== Mitochondrial protein Fmp25 (NCU02267) in Neurospora crassa ==

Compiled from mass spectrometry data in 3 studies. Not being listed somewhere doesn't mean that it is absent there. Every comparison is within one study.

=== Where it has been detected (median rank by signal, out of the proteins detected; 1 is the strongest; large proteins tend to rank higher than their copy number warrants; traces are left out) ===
- conidia: rank 370 of 3600 (1 study)
- mycelium: rank 810 of 3600 (1 study)
- cultured cells: rank 1200 of 3200 (2 studies, 940 to 1500)